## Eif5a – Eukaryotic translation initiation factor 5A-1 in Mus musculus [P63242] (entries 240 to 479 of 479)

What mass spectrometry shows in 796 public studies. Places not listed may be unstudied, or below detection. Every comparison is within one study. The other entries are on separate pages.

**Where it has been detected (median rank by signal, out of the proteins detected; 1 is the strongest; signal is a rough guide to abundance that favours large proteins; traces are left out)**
  heart	rank 470 of 3400 (31 studies, middle half 360 to 550)
  dorsal root ganglion	rank 660 of 6600 (2 studies, 430 to 890)
  bronchoalveolar lavage fluid	rank 350 of 1900 (2 studies, 340 to 360)
  heart infarct border zone	rank 440 of 2900 (1 study)
  peripheral nerve	rank 450 of 2900 (1 study)
  brain	rank 590 of 5000 (38 studies, middle half 440 to 950)
  flexor digitorum brevis muscle	rank 340 of 1700 (1 study)
  ileum (Mus musculus with Schistosoma mansoni)	rank 280 of 1100 (1 study)
  late 2-cell embryo	rank 620 of 5200 (2 studies, 580 to 660)
  LLC cells	rank 640 of 5500 (1 study)
  intestinal crypts	rank 540 of 3800 (2 studies, 280 to 790)
  activated B cells	rank 780 of 7800 (2 studies, 70 to 1500)
  TtT/GF cells	rank 400 of 2000 (1 study)
  kidney (Mus musculus with Mouse kidney parvovirus)	rank 410 of 2100 (1 study)
  late 1-cell embryo	rank 660 of 5200 (2 studies, 610 to 700)
  lung tumor	rank 690 of 5500 (1 study)
  jejunum	rank 680 of 5400 (3 studies, 210 to 700)
  hippocampus	rank 600 of 4200 (40 studies, middle half 380 to 930)
  large intestine	rank 800 of 7300 (1 study)
  mini-oocytes	rank 730 of 6000 (1 study)
  lung tumor-derived cells	rank 400 of 1800 (1 study)
  humerus	rank 150 of 240 (1 study)
  cardiomyocytes	rank 400 of 1800 (3 studies, 320 to 480)
  thalamus	rank 700 of 5200 (2 studies, 660 to 730)
  embryo head	rank 850 of 7400 (1 study)
  gonadal adipose tissue	rank 810 of 6400 (1 study)
  small mesenteric artery	rank 330 of 1100 (1 study)
  pulmonary artery smooth muscle cells	rank 480 of 2200 (1 study)
  myeloid-derived suppressor cells	rank 190 of 340 (1 study)
  hepatocellular carcinoma tumor	rank 350 of 1100 (1 study)
  midbrain	rank 750 of 5100 (1 study)
  tendon	rank 580 of 3000 (2 studies, 130 to 1000)
  suprachiasmatic nucleus	rank 420 of 1500 (1 study)
  superior mesenteric artery	rank 530 of 2400 (1 study)
  amniotic fluid	rank 250 of 530 (1 study)
  cornea	rank 350 of 1000 (2 studies, 170 to 530)
  retina	rank 740 of 4500 (10 studies, middle half 480 to 820)
  heart endothelial cells	rank 320 of 820 (1 study)
  tear fluid	rank 410 of 1300 (2 studies, 370 to 460)
  B16 cells	rank 860 of 5600 (1 study)
  cerebral microvessels	rank 550 of 2300 (1 study)
  mIMCD3 cells	rank 860 of 5400 (1 study)
  PMJ2-R cells	rank 220 of 370 (1 study)
  nucleus pulposus	rank 780 of 4300 (1 study)
  aortic arch	rank 540 of 1900 (2 studies, 460 to 620)
  colon (Mus musculus with Citrobacter rodentium)	rank 840 of 4700 (1 study)
  lung endothelial cells	rank 370 of 900 (1 study)
  striatum	rank 910 of 5400 (8 studies, middle half 660 to 980)
  middle cerebral artery	rank 410 of 1100 (1 study)
  dorsal root ganglion macrophages	rank 550 of 1900 (1 study)
  small intestine epithelium	rank 850 of 4200 (2 studies, 500 to 1200)
  ascites	rank 500 of 1500 (2 studies, 430 to 570)
  ventral tegmental area	rank 760 of 3200 (1 study)
  MH22a cells	rank 1100 of 6300 (1 study)
  sperm	rank 880 of 4200 (3 studies, 740 to 1400)
  skeletal muscle endothelial cells	rank 390 of 810 (1 study)
  urine	rank 520 of 1300 (2 studies, 370 to 680)
  N9 microglia	rank 1200 of 6300 (1 study)
  colon epithelium (Mus musculus with Citrobacter rodentium)	rank 1200 of 6300 (1 study)
  naive CD4+ T cells	rank 880 of 3500 (4 studies, 200 to 1700)
  ventral mesencephalon	rank 580 of 1500 (1 study)
  hippocampal slice culture	rank 650 of 1800 (1 study)
  frontal cortex	rank 1000 of 4200 (3 studies, 180 to 3700)
  glomeruli	rank 1600 of 9700 (1 study)
  medial forebrain bundle	rank 620 of 1500 (1 study)
  caudate putamen	rank 620 of 1500 (1 study)
  olfactory bulb	rank 980 of 3600 (3 studies, 760 to 3900)
  blood plasma	rank 530 of 1000 (6 studies, 250 to 620)
  activated CD4+ T cells	rank 1200 of 4800 (1 study)
  circle of Willis	rank 1200 of 4000 (1 study)
  cerebrospinal fluid	rank 890 of 1900 (3 studies, 570 to 1300)
  NSC-34 cells	rank 1600 of 6300 (1 study)
  cecal submucosal edema	rank 930 of 2100 (1 study)
  gastric epithelial cells	rank 1500 of 4400 (1 study)
  cortical astrocytes	rank 2600 of 6500 (1 study)
  dentate gyrus	rank 2000 of 3800 (2 studies, 1200 to 2700)
  podocytes	rank 2900 of 7400 (1 study)
  inhibitory forebrain neurons	rank 2300 of 3800 (1 study)

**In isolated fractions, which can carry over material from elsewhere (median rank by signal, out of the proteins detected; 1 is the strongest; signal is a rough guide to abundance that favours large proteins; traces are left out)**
  embryonic stem cells, cytosol	rank 25 of 3300 (1 study)
  kidney, nuclear extract	rank 38 of 7200 (1 study)
  liver, nuclear extract	rank 39 of 6500 (1 study)
  pancreas, peptide fraction (molecular weight cut-off filtrate)	rank 15 of 510 (1 study)
  lung, nuclear extract	rank 62 of 7400 (1 study)
  bone marrow neutrophils, neutrophil extracellular traps (Mus musculus with SFTS virus)	rank 79 of 4200 (1 study)
  bone marrow, cytoplasm	rank 110 of 7300 (1 study)
  bone marrow neutrophils, neutrophil extracellular traps	rank 94 of 4600 (1 study)
  MC38 cells, culture medium	rank 60 of 1800 (1 study)
  RAW264.7 cells, extracellular vesicles	rank 47 of 930 (1 study)
  brain microvessels, microvascular fragments	rank 150 of 9100 (1 study)
  embryonic stem cells, nuclear extract	rank 110 of 3200 (2 studies, 37 to 190)
  hepatic stellate cells, cytosol	rank 110 of 3100 (1 study)
  gonadal white adipocytes, culture medium	rank 170 of 6900 (1 study)
  Neuro-2a cells, soluble fraction	rank 77 of 1300 (1 study)
  C2C12 cells, cytoplasm	rank 210 of 6900 (1 study)
  iKras PDAC cells, OOPS organic phase	rank 130 of 2800 (1 study)
  skeletal muscle, soluble fraction	rank 140 of 3100 (1 study)
  MH-S cells, extracellular vesicles	rank 200 of 4300 (1 study)
  cortical neuron neurites, neurites	rank 200 of 4500 (1 study)
  Tm1 cells, culture medium	rank 100 of 940 (1 study)
  embryonic stem cells, nucleus	rank 230 of 4900 (2 studies, 99 to 370)
  hepatocytes, culture medium	rank 120 of 1400 (1 study)
  small intestinal epithelial cells, cytosol	rank 240 of 4900 (1 study)
  9091 pancreatic cancer cells, culture medium	rank 180 of 2700 (1 study)
  mesothelial cells, cytosol	rank 230 of 4200 (1 study)
  cortical neuron soma, soma	rank 270 of 5800 (1 study)
  blood serum, VLDL	rank 110 of 960 (1 study)
  T-cell blasts, T-cell immunological synaptosomes	rank 210 of 3300 (1 study)
  bone marrow-derived macrophages, culture medium	rank 130 of 1200 (1 study)
  brain, peptide fraction (molecular weight cut-off filtrate)	rank 94 of 630 (1 study)
  brain endothelial cells, culture medium	rank 170 of 2000 (1 study)
  T-cell blasts, exosomes	rank 210 of 3100 (1 study)
  embryonic stem cells, chromatin	rank 220 of 3200 (3 studies, 100 to 850)
  cerebral cortex, cytosol	rank 360 of 8200 (1 study)
  cancer-associated fibroblasts, culture medium	rank 240 of 3400 (1 study)
  astrocytes, culture medium	rank 240 of 3400 (1 study)
  hippocampus, cytosol	rank 360 of 7800 (1 study)
  iKras PDAC cells, RNA-bound proteins (OOPS interface)	rank 210 of 2600 (1 study)
  Melan-a cells, culture medium	rank 120 of 850 (1 study)
  cortical neurons, axons	rank 140 of 1100 (1 study)
  lung, soluble fraction	rank 190 of 1900 (1 study)
  embryonic fibroblasts, culture medium	rank 200 of 2200 (2 studies, 24 to 380)
  RAW264.7 cells, culture medium	rank 120 of 680 (1 study)
  epiblast stem cells, chromatin	rank 280 of 4000 (1 study)
  gastrocnemius muscle, soluble fraction	rank 290 of 4300 (1 study)
  bone marrow, membranes	rank 430 of 8500 (1 study)
  brain endothelial cells, extracellular vesicles	rank 330 of 4900 (1 study)
  retina photoreceptor segments, photoreceptor segments	rank 260 of 3000 (1 study)
  lung, insoluble fraction	rank 210 of 2000 (1 study)
  heart, decellularized extracellular matrix	rank 240 of 2600 (1 study)
  hippocampus, soluble fraction	rank 190 of 1500 (1 study)
  retina outer nuclear layer, outer nuclear layer	rank 280 of 3200 (1 study)
  cytotoxic T cells, extracellular vesicles	rank 200 of 1500 (1 study)
  E0771 LM2 cells, plasma membrane	rank 290 of 3300 (1 study)
  8661 pancreatic cancer cells, culture medium	rank 260 of 2600 (1 study)
  pluripotent stem cells, chromatin	rank 390 of 5600 (1 study)
  4T1 cells, extracellular vesicles	rank 180 of 1100 (1 study)
  embryonic fibroblasts, cytoplasm	rank 250 of 2000 (1 study)
  embryonic fibroblasts, membranes	rank 340 of 3700 (1 study)
  liver, cytoplasm	rank 470 of 6600 (1 study)
  3T3-J2 fibroblasts, culture medium	rank 190 of 1100 (1 study)
  early differentiated embryonic stem cells, chromatin	rank 380 of 4200 (1 study)
  frontal cortex, synaptosomes	rank 340 of 3000 (1 study)
  hepatic stellate cells, membranes	rank 380 of 3900 (1 study)
  inferior colliculus, synaptosome-enriched P2 fraction	rank 420 of 4700 (1 study)
  embryonic stem cells, acid-extracted histones	rank 210 of 1200 (1 study)
  cerebral cortex, synaptic fraction	rank 260 of 1700 (1 study)
  blood plasma, extracellular vesicles	rank 260 of 1700 (2 studies, 110 to 410)
  K7M2 cells, extracellular vesicles	rank 180 of 700 (1 study)
  mesothelial cells, membranes	rank 530 of 6000 (1 study)
  cultured cancer cell lines, extracellular vesicles	rank 250 of 1400 (1 study)
  liver, membranes	rank 420 of 3500 (1 study)
  cortical cultures, culture medium (Mus musculus with Human alphaherpesvirus 1)	rank 370 of 2600 (1 study)
  sciatic nerve, myelin	rank 230 of 1000 (1 study)
  Renca cells, extracellular vesicles	rank 220 of 840 (1 study)
  primary hepatocytes, culture medium	rank 420 of 2900 (1 study)
  bone marrow-derived dendritic cells, phagosomes	rank 370 of 2300 (1 study)
  cerebellar neurons, axons	rank 260 of 1100 (1 study)
  striatum, synaptosomes	rank 700 of 7800 (1 study)
  B16-F10 cells, extracellular vesicles	rank 300 of 1300 (1 study)
  dermal microvascular endothelial cells, extracellular vesicles	rank 480 of 3300 (1 study)
  bone marrow-derived macrophages, extracellular vesicles	rank 240 of 830 (1 study)
  B16-F10 cells, protein aggregates	rank 310 of 1400 (1 study)
  cerebellum, synaptic membranes	rank 480 of 3000 (1 study)
  liver, mitochondria	rank 460 of 2700 (1 study)
  brain, synaptoneurosomes	rank 580 of 4300 (1 study)
  liver, post-nuclear supernatant	rank 560 of 3800 (1 study)
  small intestinal epithelial cells, membranes	rank 740 of 6400 (1 study)
  liver, extracellular matrix	rank 510 of 2800 (1 study)
  cortical cultures, culture medium	rank 490 of 2500 (1 study)
  MC3T3-E1 cells, matrix vesicles	rank 410 of 1600 (1 study)
  macrophages, ribosomes	rank 390 of 1400 (1 study)
  SCLC cells, extracellular vesicles	rank 510 of 2300 (1 study)
  primary myoblasts, cytoplasm	rank 670 of 3800 (1 study)
  heart, membranes	rank 800 of 4900 (1 study)
  brain and spinal cord, myelin	rank 800 of 4400 (1 study)
  brain, mitochondria	rank 670 of 3100 (1 study)
  cerebral cortex, synaptosomes	rank 980 of 6400 (2 studies, 760 to 1200)
  pancreas, soluble fraction	rank 800 of 4000 (1 study)
  brown adipose tissue, mitochondria	rank 840 of 4300 (1 study)
  embryonic stem cells, mitotic chromosomes	rank 720 of 3100 (1 study)
  lung, extracellular vesicles	rank 810 of 3600 (1 study)
  brown adipocytes, mitochondria	rank 810 of 3200 (1 study)
  heart left ventricle, soluble fraction	rank 1200 of 5500 (1 study)
  spinal cord, insoluble fraction	rank 1100 of 3800 (1 study)
  C2C12 cells, nucleus	rank 1400 of 5800 (1 study)
  hippocampus, synaptosomes	rank 1300 of 5000 (3 studies, 710 to 1300)
  cerebral cortex, synaptoneurosomes	rank 2000 of 8600 (1 study)

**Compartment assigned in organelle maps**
  cytosol	RAW264.7 cells

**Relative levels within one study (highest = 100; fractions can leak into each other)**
  liver 100, kidney 67, brain 45
  skeletal muscle 100, liver 89, small intestine 84, heart 56, down to lung 16
  paw skin 100, sciatic nerve 61, dorsal root ganglion 36, dorsal spinal cord 28
  fractions of neural stem cells: cytosol 100, whole 43, nucleus 7

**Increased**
  low-quality vs standard-quality feeder layer, medium at 6 h, in conditioned medium of lethally irradiated mouse 3T3-J2 fibroblast feeder cells: 1.8-fold (n=3)
  activated vs naive, in primary B cells from mouse lymph nodes: 2-fold (n=3)
  LPS and IL-4 (24 h) vs naive, in CD19+ B cells sorted from lymph nodes of adult C57BL/6 mice: 2.1-fold (n=3)
  anti-CD40 (40 h) vs naive, in B cells purified from lymph nodes of adult C57BL/6 mice: 1.6-fold (n=3)
  anti-CD40 + IL-4 (40 h) vs naive, in B cells purified from lymph nodes of adult C57BL/6 mice: 1.8-fold (n=3)
  anti-IgM (40 h) vs naive, in B cells purified from lymph nodes of adult C57BL/6 mice: 2.3-fold (n=3)
  anti-IgM + anti-CD40 (40 h) vs naive, in B cells purified from lymph nodes of adult C57BL/6 mice: 2.5-fold (n=3); this study has 2 more such comparisons
  diet-induced obesity (high-fat diet) vs normal chow control, in brown adipose tissue of adult male C57BL/6J mice: 1.6-fold (n=6)
  CD3/CD28 stimulation for 48 h vs not stimulated, Foxk1 knockout, in CD8+ T cells from wild-type mice: 1.8-fold (n=4)
  heterozygous Chchd10 mutant knock-in vs wild type, in heart tissue of mice: 1.4-fold (n=4)
  MYC-driven hepatocellular carcinoma (MYC on) vs normal liver (MYC off), in liver of LAP-tTA/tetO-MYC mice: 2.4-fold (n=9)
  IL-4 vs untreated, in cultured primary mouse mast cells: 1.6-fold (n=4)
  IgE and IL-4 vs untreated, in cultured primary mouse mast cells: 1.6-fold (n=4)
  IgE and IL-33 vs untreated, in cultured primary mouse mast cells: 1.6-fold (n=4)
  IL-4 and IL-33 vs untreated, in cultured primary mouse mast cells: 2.5-fold (n=4)
  IgE, IL-4 and IL-33 vs untreated, in cultured primary mouse mast cells: 2.4-fold (n=4)
  monocytic MDSC vs TAM, in purified monocytic myeloid-derived suppressor cells differentiated ex vivo from bone marrow of C57BL/6 mice vs ex vivo differentiated bone marrow-derived myeloid cells of C57BL/6 mice cultured in B16F0-MCSF conditioned medium: 2.8-fold (n=3)
  24 h activation with anti-CD3/CD28 vs resting, young mice, in naive CD4+ T cells purified from spleens of mice: 2.4-fold (n=3)
  valinomycin vs vehicle, in mouse NIH-3T3 fibroblasts: 1.8-fold (n=3)

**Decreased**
  mTOR inhibitor (5 days) vs normal E4.5, in single pre-implantation mouse embryos: 1.8-fold (n=4)
  12 weeks high-fat diet vs chow diet, in wild type, in brown adipose tissue of mice: 1.4-fold (n=4)
  wild-type C. rodentium-attached cells (6 dpi) vs uninfected, in EpCAM+ colonic epithelial cells sorted from distal colon of C57BL/6 mice: 2.2-fold (n=3)
  CRM12 C. rodentium-attached cells (6 dpi) vs uninfected, in EpCAM+ colonic epithelial cells sorted from distal colon of C57BL/6 mice: 2.4-fold (n=3)
  C. rodentium-attached vs non-attached cells, wild-type infection at 6 dpi, in EpCAM+ colonic epithelial cells sorted from distal colon of C57BL/6 mice: 1.8-fold (n=3)
  C. rodentium-attached vs non-attached cells, CRM12 infection at 6 dpi, in EpCAM+ colonic epithelial cells sorted from distal colon of C57BL/6 mice: 1.9-fold (n=3)
  postnatal day 30 vs postnatal day 1, wild type, in whole lenses of postnatal day 30 C57BL/6J mice vs whole lenses of postnatal day 1 C57BL/6J mice: 1.7-fold (n=3)
  high-fat diet vs regular chow diet, 3 months, in liver of Ldlr-deficient mice: 1.6-fold (n=6)
  4F mini-oocytes (day 21) vs in vivo fully grown oocytes, in oocyte-like cells (mini-oocytes) induced in culture from mouse embryonic stem cells vs fully grown oocytes collected from ovaries of mice: 1.7-fold (n=3)
  8F mini-oocytes (day 21) vs in vivo fully grown oocytes, in oocyte-like cells (mini-oocytes) induced in culture from mouse embryonic stem cells vs fully grown oocytes collected from ovaries of mice: 1.7-fold (n=3)
  E15.5 vs E14, in neocortex lysate of CD-1 mice: 1.6-fold (n=3)
  24 h 2D culture of primary hepatocytes vs whole liver, in primary hepatocytes isolated from liver of adult male C57BL/6NTac mice and 2D-cultured vs liver of adult male C57BL/6NTac mice: 2.1-fold (n=8)
  ERK inhibitor (24 h) vs DMSO, in primary myoblasts isolated from mouse gastrocnemius muscle and expanded in culture: 1.5-fold (n=3)
  DMXAA (4 h) vs DMSO, in serum-free conditioned medium of mouse RAW264.7 macrophage cells: 1.6-fold (n=3)
  old vs young, in back skin of mice: 2.1-fold (n=4)
  zygotene vs leptotene spermatocytes, in sorted male germ cells from mouse testis: 1.6-fold (n=3)

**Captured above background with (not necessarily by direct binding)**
  APEX2-CCNF biotinylation with biotin-phenol vs without biotin-phenol, in streptavidin pull-downs from mouse N2a cells stably expressing myc-APEX2-CCNF: 3.8-fold (n=3)

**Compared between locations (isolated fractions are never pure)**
  MoVes vs large EVs, in extracellular vesicles from mouse 4T1 breast cancer cells: 1.9-fold lower (n=3)
  brain capillary fraction vs whole brain lysate, in Mus musculus: 5.6-fold lower (n=4)
  cerebellum vs hippocampus, males, in Mus musculus synaptic membranes: 2.3-fold higher (n=4)
  kidney vs brain, in Mus musculus: 1.5-fold higher (n=2)
  liver vs brain, in Mus musculus: 2.2-fold higher (n=2)
  lung vs liver, ZT10, in Mus musculus nuclear extract: 2.3-fold lower (n=3)
  nucleus vs whole cell input, in mouse neural stem cells: 5.1-fold lower (n=4)
  nucleus vs cytosol, in mouse neural stem cells: 12-fold lower (n=4)
  epithelial cell-enriched fraction vs whole jejunum tissue, in Mus musculus: 1.8-fold lower (n=9)
  exosomes vs parental cell lysate, in Mus musculus T-cell blasts: 1.9-fold lower (n=3)
  tendon vs central muscle, in soleus muscle of mice, dissected into parts: 2.3-fold lower (n=4)

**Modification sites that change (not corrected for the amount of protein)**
  S46 phosphorylation (P63242): human ULK1 re-expression vs vector control, both starved in HBSS, in ULK1/ULK2 double knockout mouse embryonic fibroblasts: 11-fold higher (n=5)